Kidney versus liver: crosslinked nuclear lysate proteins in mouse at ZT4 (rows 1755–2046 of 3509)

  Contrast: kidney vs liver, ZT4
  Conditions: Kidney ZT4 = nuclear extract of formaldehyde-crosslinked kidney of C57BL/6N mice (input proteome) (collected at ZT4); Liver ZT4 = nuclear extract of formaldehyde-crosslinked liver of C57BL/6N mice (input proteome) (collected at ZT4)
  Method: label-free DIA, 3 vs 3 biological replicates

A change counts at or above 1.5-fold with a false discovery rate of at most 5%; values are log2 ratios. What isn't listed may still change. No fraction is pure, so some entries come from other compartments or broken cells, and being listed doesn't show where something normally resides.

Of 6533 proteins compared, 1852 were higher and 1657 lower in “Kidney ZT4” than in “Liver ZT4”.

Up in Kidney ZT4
Pcm1 (Pericentriolar material 1 protein): +1.4, 3/3 agree; Spta1 (Spectrin alpha chain, erythrocytic 1): +1.4, 3/3 agree; Wipf2 (WAS/WASL-interacting protein family member 2): +1.4, 3/3 agree; Phc3 (Polyhomeotic-like protein 3): +1.4, 3/3 agree; Ilk (Scaffold protein ILK): +1.4, 3/3 agree; Abca9 (ATP-binding cassette sub-family A member 9): +1.4, 2/2 agree; Rab17 (Ras-related protein Rab-17): +1.4, 3/3 agree; Dync1li1 (Cytoplasmic dynein 1 light intermediate chain 1): +1.4, 3/3 agree; Syne2 (Nesprin-2): +1.4, 3/3 agree; Col4a3 (Collagen alpha-3(IV) chain): +1.4, 3/3 agree; Ndufaf7 (Protein arginine methyltransferase NDUFAF7, mitochondrial): +1.4, 3/3 agree; Ndufb11 (NADH dehydrogenase [ubiquinone] 1 beta subcomplex subunit 11, mitochondrial): +1.4, 3/3 agree; Map1lc3b (Microtubule-associated protein 1 light chain 3 beta): +1.4, 3/3 agree; Arfip1 (Arfaptin-1): +1.4, 3/3 agree; Galns (N-acetylgalactosamine-6-sulfatase): +1.4, 3/3 agree; Snx21 (Sorting nexin-21): +1.4, 3/3 agree; Lrba (Lipopolysaccharide-responsive and beige-like anchor protein): +1.4, 3/3 agree; Rcn2 (Reticulocalbin-2): +1.4, 3/3 agree; Cbr1 (Carbonyl reductase [NADPH] 1): +1.4, 3/3 agree; Akr7a2 (Aflatoxin B1 aldehyde reductase member 2): +1.4, 3/3 agree; Snx4 (Sorting nexin-4): +1.4, 3/3 agree.
Acbd6 (Acyl-CoA-binding domain-containing protein 6): +1.4, 3/3 agree; Ube2g1 (Ubiquitin-conjugating enzyme E2 G1): +1.4, 3/3 agree; Cmpk1 (UMP-CMP kinase): +1.4, 3/3 agree; Dmac2 (Distal membrane-arm assembly complex protein 2): +1.4, 3/3 agree; Ppp2r3a (3222402P14Rik protein): +1.4, 3/3 agree; Cltb (Clathrin light chain B): +1.4, 3/3 agree; Dcun1d5 (DCN1-like protein 5): +1.4, 3/3 agree; Commd1 (COMM domain-containing protein 1): +1.4, 3/3 agree; Erlin1 (Erlin-1): +1.4, 3/3 agree; Rbp4 (Retinol-binding protein 4): +1.4, 3/3 agree; Nap1l4 (Nucleosome assembly protein 1-like 4): +1.4, 3/3 agree; Arsb (Arylsulfatase B): +1.4, 3/3 agree; Serpina1b (Alpha-1-antitrypsin 1-2): +1.4, 3/3 agree; Rab27a (Ras-related protein Rab-27A): +1.4, 3/3 agree; Uprt (Uracil phosphoribosyltransferase homolog): +1.4, 3/3 agree; Tmem102 (Transmembrane protein 102): +1.4, 3/3 agree; Crtc1 (CREB-regulated transcription coactivator 1): +1.4, 3/3 agree; C6 (Complement component C6): +1.4, 2/2 agree; Max (Protein max): +1.4, 3/3 agree; Med30 (Mediator of RNA polymerase II transcription subunit 30): +1.4, 3/3 agree; Myl12a (Isoform of Q3THE2, Myosin, light chain 12A, regulatory, non-sarcomeric): +1.4, 3/3 agree.
Flna (Filamin-A): +1.3, 3/3 agree; Clta (Clathrin light chain A): +1.3, 3/3 agree; Kidins220 (Isoform of E9Q9B7, Kinase D-interacting substrate 220): +1.3, 3/3 agree; Uba2 (SUMO-activating enzyme subunit 2): +1.3, 3/3 agree; Serpina6 (Corticosteroid-binding globulin): +1.3, 3/3 agree; Chchd4 (Mitochondrial intermembrane space import and assembly protein 40): +1.3, 3/3 agree; Apoo (MICOS complex subunit Mic26): +1.3, 3/3 agree; 0610040J01Rik (Isoform of Q99K99, RIKEN cDNA 0610040J01 gene): +1.3, 3/3 agree; Gdi1 (Rab GDP dissociation inhibitor alpha): +1.3, 3/3 agree; Tmem59 (Transmembrane protein 59): +1.3, 3/3 agree; Impact (Protein IMPACT): +1.3, 3/3 agree; Tmed1 (Transmembrane emp24 domain-containing protein 1): +1.3, 3/3 agree; Nudt6 (Nucleoside diphosphate-linked moiety X motif 6): +1.3, 3/3 agree; St13 (Hsc70-interacting protein): +1.3, 3/3 agree; M6pr (Cation-dependent mannose-6-phosphate receptor): +1.3, 3/3 agree; Sugct (Succinyl-CoA:glutarate CoA-transferase): +1.3, 3/3 agree; Pck2 (Phosphoenolpyruvate carboxykinase [GTP], mitochondrial): +1.3, 3/3 agree; Echdc2 (Enoyl-CoA hydratase domain-containing protein 2, mitochondrial): +1.3, 3/3 agree; Tyw3 (tRNA wybutosine-synthesizing protein 3 homolog): +1.3, 3/3 agree; Cmpk2 (UMP-CMP kinase 2, mitochondrial): +1.3, 3/3 agree; Ubl5 (Ubiquitin-like protein 5): +1.3, 3/3 agree.
Ano6 (Anoctamin-6): +1.3, 3/3 agree; Ptpa (Serine/threonine-protein phosphatase 2A activator): +1.3, 3/3 agree; Mob4 (MOB-like protein phocein): +1.3, 3/3 agree; Ptgis (Prostacyclin synthase): +1.3, 3/3 agree; Camsap2 (Calmodulin-regulated spectrin-associated protein 2): +1.3, 3/3 agree; Pdha1 (Pyruvate dehydrogenase E1 component subunit alpha, somatic form, mitochondrial): +1.3, 3/3 agree; Lnpep (Leucyl-cystinyl aminopeptidase): +1.3, 3/3 agree; Postn (Periostin): +1.3, 3/3 agree; Arhgef2 (Rho guanine nucleotide exchange factor 2): +1.3, 3/3 agree; Iqgap1 (Ras GTPase-activating-like protein IQGAP1): +1.3, 3/3 agree; Gpx4 (Phospholipid hydroperoxide glutathione peroxidase GPX4): +1.3, 3/3 agree; Trnt1 (CCA tRNA nucleotidyltransferase 1, mitochondrial): +1.3, 3/3 agree; Ndufb2 (NADH dehydrogenase [ubiquinone] 1 beta subcomplex subunit 2, mitochondrial): +1.3, 3/3 agree; Banf1 (Barrier-to-autointegration factor): +1.3, 3/3 agree; Surf2 (Surfeit locus protein 2): +1.3, 3/3 agree; Myo19 (Unconventional myosin-XIX): +1.3, 3/3 agree; Tubb6 (Tubulin beta-6 chain): +1.3, 3/3 agree; Snx15 (Sorting nexin-15): +1.3, 3/3 agree; Abhd10 (Palmitoyl-protein thioesterase ABHD10, mitochondrial): +1.3, 3/3 agree; C1qbp (Complement component 1 Q subcomponent-binding protein, mitochondrial): +1.3, 3/3 agree; Clint1 (Clathrin interactor 1): +1.3, 3/3 agree.
Krt20 (Keratin, type I cytoskeletal 20): +1.3, 3/3 agree; Khk (Ketohexokinase): +1.3, 3/3 agree; Ap1s1 (AP-1 complex subunit sigma-1A): +1.3, 3/3 agree; Lzts3 (Leucine zipper putative tumor suppressor 3): +1.3, 3/3 agree; Cdkn1b (Cyclin-dependent kinase inhibitor 1B): +1.3, 3/3 agree; Pdgfra (Platelet-derived growth factor receptor alpha): +1.3, 3/3 agree; Bloc1s5 (Biogenesis of lysosome-related organelles complex 1 subunit 5): +1.3, 3/3 agree; Ndufb5 (NADH dehydrogenase [ubiquinone] 1 beta subcomplex subunit 5, mitochondrial): +1.3, 3/3 agree; Uqcc2 (Ubiquinol-cytochrome c reductase complex assembly factor 2): +1.3, 3/3 agree; Alkbh7 (Alpha-ketoglutarate-dependent dioxygenase alkB homolog 7, mitochondrial): +1.3, 3/3 agree; Tp53inp2 (Tumor protein p53-inducible nuclear protein 2): +1.3, 3/3 agree; Cd81 (CD81 antigen): +1.3, 3/3 agree; Lmo7 (LIM domain only 7): +1.3, 3/3 agree; Mrps14 (Small ribosomal subunit protein uS14m): +1.3, 3/3 agree; Cox19 (Cytochrome c oxidase assembly protein COX19): +1.3, 3/3 agree; Cd99l2 (CD99 antigen-like protein 2): +1.3, 3/3 agree; Rtn3 (Reticulon-3): +1.3, 3/3 agree; Cdc26 (Anaphase-promoting complex subunit CDC26): +1.3, 3/3 agree; Macroh2a2 (Core histone macro-H2A.2): +1.3, 3/3 agree; Anp32e (Acidic leucine-rich nuclear phosphoprotein 32 family member E): +1.3, 3/3 agree; Ndufa3 (NADH dehydrogenase [ubiquinone] 1 alpha subcomplex subunit 3): +1.3, 3/3 agree.
Ndufb7 (NADH dehydrogenase [ubiquinone] 1 beta subcomplex subunit 7): +1.3, 3/3 agree; Camk2d (Calcium/calmodulin-dependent protein kinase type II subunit delta): +1.3, 3/3 agree; Fahd1 (Oxaloacetate tautomerase FAHD1, mitochondrial): +1.3, 3/3 agree; Rab1a (Ras-related protein Rab-1A): +1.3, 3/3 agree; Cycs (Cytochrome c, somatic): +1.3, 3/3 agree; Cdc42ep2 (Cdc42 effector protein 2): +1.3, 3/3 agree; Rnps1 (RNA-binding protein with serine-rich domain 1): +1.3, 3/3 agree; Aqp1 (Aquaporin-1): +1.3, 3/3 agree; Pdgfrb (Platelet-derived growth factor receptor beta): +1.2, 3/3 agree; Ncbp2as2 (RIKEN cDNA 0610012G03 gene): +1.2, 3/3 agree; Bola2 (BolA-like protein 2): +1.2, 3/3 agree; Glb1 (Beta-galactosidase): +1.2, 3/3 agree; Slirp (SRA stem-loop-interacting RNA-binding protein, mitochondrial): +1.2, 3/3 agree; Gatc (Glutamyl-tRNA(Gln) amidotransferase subunit C, mitochondrial): +1.2, 3/3 agree; Aplp2 (Amyloid beta precursor like protein 2): +1.2, 3/3 agree; Snta1 (Alpha-1-syntrophin): +1.2, 3/3 agree; Tpd52l2 (Tumor protein D54): +1.2, 3/3 agree; Arhgef18 (Rho guanine nucleotide exchange factor 18): +1.2, 3/3 agree; Hnrnph3 (Isoform of D3Z3N4, Heterogeneous nuclear ribonucleoprotein H3): +1.2, 3/3 agree; Ubqln2 (Ubiquilin-2): +1.2, 3/3 agree; Pfdn6 (Prefoldin subunit 6): +1.2, 3/3 agree.
Gmip (GEM-interacting protein): +1.2, 2/2 agree; Anxa5 (Annexin A5): +1.2, 3/3 agree; Sptb (Spectrin beta chain, erythrocytic): +1.2, 3/3 agree; Serpinb8 (Serpin B8): +1.2, 3/3 agree; Yipf6 (Protein YIPF6): +1.2, 3/3 agree; Ppp3r1 (Calcineurin subunit B type 1): +1.2, 3/3 agree; Chchd5 (Coiled-coil-helix-coiled-coil-helix domain-containing protein 5): +1.2, 3/3 agree; Sipa1l1 (Signal-induced proliferation-associated 1-like protein 1): +1.2, 3/3 agree; Micall1 (MICAL-like protein 1): +1.2, 3/3 agree; Ube2d3 (Ubiquitin-conjugating enzyme E2 D3): +1.2, 3/3 agree; Ptgr2 (Prostaglandin reductase 2): +1.2, 3/3 agree; Trub1 (Pseudouridylate synthase TRUB1): +1.2, 3/3 agree; Ndufb9 (NADH dehydrogenase [ubiquinone] 1 beta subcomplex subunit 9): +1.2, 3/3 agree; Nrm (Nurim): +1.2, 3/3 agree; Nherf1 (Na(+)/H(+) exchange regulatory cofactor NHE-RF1): +1.2, 3/3 agree; Vhl (von Hippel-Lindau disease tumor suppressor): +1.2, 3/3 agree; Cbx1 (Chromobox protein homolog 1): +1.2, 3/3 agree; Fmc1 (Protein FMC1 homolog): +1.2, 3/3 agree; Cgnl1 (Cingulin-like protein 1): +1.2, 3/3 agree; Hdac4 (Histone deacetylase 4): +1.2, 3/3 agree.

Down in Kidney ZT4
Ints8 (Integrator complex subunit 8): -1.3, 3/3 agree; Csf1r (Macrophage colony-stimulating factor 1 receptor): -1.3, 3/3 agree; Rps14 (Small ribosomal subunit protein uS11): -1.3, 3/3 agree; Cad (Multifunctional protein CAD): -1.2, 3/3 agree; Jup (Junction plakoglobin): -1.2, 3/3 agree; Rad50 (DNA repair protein RAD50): -1.2, 3/3 agree; Ehmt1 (Histone-lysine N-methyltransferase EHMT1): -1.2, 3/3 agree; Parn (Poly(A)-specific ribonuclease PARN): -1.2, 3/3 agree; Cmas (N-acylneuraminate cytidylyltransferase): -1.2, 3/3 agree; Gcdh (Glutaryl-CoA dehydrogenase, mitochondrial): -1.2, 3/3 agree; Gstm4 (Glutathione S-transferase Mu 4): -1.2, 3/3 agree; Mapk8 (Mitogen-activated protein kinase 8): -1.2, 2/2 agree; Dkc1 (H/ACA ribonucleoprotein complex subunit DKC1): -1.2, 3/3 agree; Iyd (Iodotyrosine deiodinase 1): -1.2, 3/3 agree; Rps27 (Small ribosomal subunit protein eS27): -1.2, 3/3 agree; Rbm28 (RNA-binding protein 28): -1.2, 3/3 agree; Gls2 (Glutaminase liver isoform, mitochondrial): -1.2, 3/3 agree; Hgfac (Hepatocyte growth factor activator serine protease): -1.2, 3/3 agree; Rpl4 (Large ribosomal subunit protein uL4): -1.2, 3/3 agree; Cluh (Clustered mitochondria protein homolog): -1.2, 3/3 agree; Rpl28 (Large ribosomal subunit protein eL28): -1.2, 3/3 agree; Pxmp2 (Peroxisomal membrane protein 2): -1.2, 3/3 agree; Wapl (Wings apart-like protein homolog): -1.2, 3/3 agree; Preb (Guanine nucleotide-exchange factor SEC12): -1.2, 3/3 agree; Ddi2 (Protein DDI1 homolog 2): -1.2, 3/3 agree; Ttc39c (Tetratricopeptide repeat protein 39C): -1.2, 2/2 agree.
Abcf1 (ATP-binding cassette sub-family F member 1): -1.2, 3/3 agree; Fdxr (NADPH:adrenodoxin oxidoreductase, mitochondrial): -1.2, 3/3 agree; Acot3 (Acyl-coenzyme A thioesterase 3): -1.2, 3/3 agree; Parl (Presenilin-associated rhomboid-like protein, mitochondrial): -1.2, 2/2 agree; Got1 (Aspartate aminotransferase, cytoplasmic): -1.2, 3/3 agree; Ptpmt1 (Phosphatidylglycerophosphatase and protein-tyrosine phosphatase 1): -1.2, 3/3 agree; Cnp (2',3'-cyclic-nucleotide 3'-phosphodiesterase): -1.2, 3/3 agree; Zc3h18 (Zinc finger CCCH domain-containing protein 18): -1.2, 3/3 agree; Supt16h (FACT complex subunit SPT16): -1.2, 3/3 agree; Fam25a (Protein FAM25A): -1.2, 3/3 agree; Arhgap25 (Rho GTPase-activating protein 25): -1.2, 2/2 agree; Mtch2 (Mitochondrial carrier homolog 2): -1.2, 3/3 agree; Noc4l (Nucleolar complex protein 4 homolog): -1.2, 2/2 agree; Dhx16 (RNA helicase): -1.2, 3/3 agree; Ide (Insulin-degrading enzyme): -1.2, 3/3 agree; Bysl (Bystin): -1.2, 3/3 agree; Cwc22 (Pre-mRNA-splicing factor CWC22 homolog): -1.2, 3/3 agree; Ibtk (Inhibitor of Bruton tyrosine kinase): -1.2, 3/3 agree; Rpl15 (Large ribosomal subunit protein eL15): -1.2, 3/3 agree; H2-K1 (H-2 class I histocompatibility antigen, K-B alpha chain): -1.2, 3/3 agree; Zhx3 (Zinc fingers and homeoboxes protein 3): -1.2, 3/3 agree; Psmb10 (Proteasome subunit beta type-10): -1.2, 3/3 agree; Aqr (RNA helicase aquarius): -1.2, 3/3 agree; Igfbp2 (Insulin-like growth factor-binding protein 2): -1.2, 3/3 agree; Rfc1 (Replication factor C subunit 1): -1.2, 2/2 agree; Rps4x (Small ribosomal subunit protein eS4): -1.2, 3/3 agree.
Cth (Cystathionine gamma-lyase): -1.2, 3/3 agree; Cnot1 (CCR4-NOT transcription complex subunit 1): -1.2, 3/3 agree; Rpl17 (Large ribosomal subunit protein uL22): -1.2, 3/3 agree; Lclat1 (Lysocardiolipin acyltransferase 1): -1.2, 3/3 agree; Rpl23 (Large ribosomal subunit protein uL14): -1.2, 3/3 agree; Cdh2 (Cadherin-2): -1.2, 3/3 agree; Q9D9H8 (Mitochondrial protein C2orf69 homolog): -1.2, 3/3 agree; Stat3 (Signal transducer and activator of transcription 3): -1.2, 3/3 agree; Tmem256 (Transmembrane protein 256): -1.2, 3/3 agree; Iars1 (Isoleucine--tRNA ligase, cytoplasmic): -1.2, 3/3 agree; Lnpk (Endoplasmic reticulum junction formation protein lunapark): -1.2, 3/3 agree; Nop14 (Nucleolar protein 14): -1.2, 3/3 agree; Pop4 (Ribonuclease P protein subunit p29): -1.2, 2/2 agree; Rab43 (Ras-related protein Rab-43): -1.2, 3/3 agree; Hsd17b4 (Peroxisomal multifunctional enzyme type 2): -1.2, 3/3 agree; Ganc (Neutral alpha-glucosidase C): -1.2, 3/3 agree; Aldh16a1 (Aldehyde dehydrogenase family 16 member A1): -1.2, 3/3 agree; Slc22a28 (Predicted gene, EG434674): -1.2, 3/3 agree; Nat2 (Arylamine N-acetyltransferase 2): -1.2, 3/3 agree; Nmt2 (Glycylpeptide N-tetradecanoyltransferase 2): -1.2, 3/3 agree; Pld4 (5'-3' exonuclease PLD4): -1.2, 3/3 agree; Ints5 (Integrator complex subunit 5): -1.2, 3/3 agree; Rpp25l (Ribonuclease P protein subunit p25-like protein): -1.2, 3/3 agree; Fdx1 (Adrenodoxin, mitochondrial): -1.2, 3/3 agree; Ehbp1 (EH domain-binding protein 1): -1.2, 3/3 agree; Rpl19 (Large ribosomal subunit protein eL19): -1.2, 3/3 agree.
Itga5 (Integrin alpha-5): -1.2, 3/3 agree; Ankrd27 (Ankyrin repeat domain-containing protein 27): -1.2, 2/2 agree; Mpdz (Multiple PDZ domain protein): -1.2, 3/3 agree; Phka1 (Phosphorylase b kinase regulatory subunit alpha, skeletal muscle isoform): -1.2, 2/2 agree; Rpl23a (Large ribosomal subunit protein uL23): -1.2, 3/3 agree; Rpl18 (Large ribosomal subunit protein eL18): -1.2, 3/3 agree; Heatr3 (HEAT repeat-containing protein 3): -1.2, 3/3 agree; Rpl11 (Large ribosomal subunit protein uL5): -1.2, 3/3 agree; Ppp4r3a (Serine/threonine-protein phosphatase 4 regulatory subunit 3A): -1.2, 3/3 agree; Slc38a4 (Sodium-coupled neutral amino acid transporter 4): -1.2, 2/2 agree; Mlx (Max-like protein X): -1.2, 3/3 agree; Rpl35a (Large ribosomal subunit protein eL33): -1.2, 3/3 agree; Taf5 (Transcription initiation factor TFIID subunit 5): -1.2, 3/3 agree; Pnpla8 (Calcium-independent phospholipase A2-gamma): -1.2, 3/3 agree; Eif2s3x (Eukaryotic translation initiation factor 2 subunit 3, X-linked): -1.2, 3/3 agree; Ints14 (Integrator complex subunit 14): -1.2, 3/3 agree; Kdsr (3-ketodihydrosphingosine reductase): -1.2, 2/2 agree; Chn2 (Isoform of Q80XD1, Chimaerin): -1.1, 2/2 agree; Lig3 (DNA ligase 3): -1.1, 3/3 agree; Gnl3 (Guanine nucleotide-binding protein-like 3): -1.1, 3/3 agree; Hbs1l (HBS1-like protein): -1.1, 3/3 agree; Upf1 (Regulator of nonsense transcripts 1): -1.1, 3/3 agree; B4galt3 (Beta-1,4-galactosyltransferase 3): -1.1, 3/3 agree; Rps20 (Small ribosomal subunit protein uS10): -1.1, 3/3 agree; Mpo (Myeloperoxidase): -1.1, 3/3 agree; Tapbpl (Tapasin-related protein): -1.1, 3/3 agree.
C3 (Complement C3): -1.1, 3/3 agree; Ptdss1 (Phosphatidylserine synthase 1): -1.1, 3/3 agree; Rpl35 (Large ribosomal subunit protein uL29): -1.1, 3/3 agree; Lin7a (Protein lin-7 homolog A): -1.1, 3/3 agree; Zcrb1 (Zinc finger CCHC-type and RNA-binding motif-containing protein 1): -1.1, 3/3 agree; Lipc (Hepatic triacylglycerol lipase): -1.1, 2/2 agree; Casp7 (Caspase-7): -1.1, 2/2 agree; Rps13 (Small ribosomal subunit protein uS15): -1.1, 3/3 agree; Pabpc4 (Polyadenylate-binding protein): -1.1, 3/3 agree; Sec62 (Translocation protein SEC62): -1.1, 3/3 agree; Cul4a (Cullin-4A): -1.1, 3/3 agree; Ercc2 (General transcription and DNA repair factor IIH helicase subunit XPD): -1.1, 3/3 agree; Pds5a (Sister chromatid cohesion protein PDS5 homolog A): -1.1, 3/3 agree; Prpsap1 (Phosphoribosyl pyrophosphate synthase-associated protein 1): -1.1, 3/3 agree; Endog (Endonuclease G, mitochondrial): -1.1, 3/3 agree; Tmx2 (Thioredoxin-related transmembrane protein 2): -1.1, 3/3 agree; Kars1 (Lysine--tRNA ligase): -1.1, 3/3 agree; Abcb1a (ATP-dependent translocase ABCB1): -1.1, 3/3 agree; Tmem33 (Transmembrane protein 33): -1.1, 3/3 agree; Ascc3 (Activating signal cointegrator 1 complex subunit 3): -1.1, 3/3 agree; Parp3 (Protein mono-ADP-ribosyltransferase PARP3): -1.1, 3/3 agree; Znf281 (Zinc finger protein 281): -1.1, 3/3 agree; Fau (Ubiquitin-like FUBI-ribosomal protein eS30 fusion protein): -1.1, 3/3 agree; Erc1 (ELKS/Rab6-interacting/CAST family member 1): -1.1, 3/3 agree; Gcat (2-amino-3-ketobutyrate coenzyme A ligase, mitochondrial): -1.1, 3/3 agree; Ints3 (Integrator complex subunit 3): -1.1, 3/3 agree.
Phb1 (Prohibitin 1): -1.1, 3/3 agree; Trip4 (Activating signal cointegrator 1): -1.1, 3/3 agree; Pon2 (Serum paraoxonase/arylesterase 2): -1.1, 3/3 agree; Prpf8 (Pre-mRNA-processing-splicing factor 8): -1.1, 3/3 agree; Ddx24 (ATP-dependent RNA helicase DDX24): -1.1, 3/3 agree; Fn1 (Fibronectin): -1.1, 3/3 agree; Rbm25 (RNA-binding protein 25): -1.1, 3/3 agree; Cdc40 (Pre-mRNA-processing factor 17): -1.1, 3/3 agree; Snu13 (NHP2-like protein 1): -1.1, 3/3 agree; Sidt2 (SID1 transmembrane family member 2): -1.1, 2/2 agree; C8g (Complement component C8 gamma chain): -1.1, 3/3 agree; Parp1 (Poly [ADP-ribose] polymerase 1): -1.1, 3/3 agree; Gnl2 (Nucleolar GTP-binding protein 2): -1.1, 3/3 agree; Kctd20 (BTB/POZ domain-containing protein KCTD20): -1.1, 2/2 agree; Cyp4a10 (Cytochrome P450 4A10): -1.1, 3/3 agree; Plxna4 (Plexin-A4): -1.1, 3/3 agree.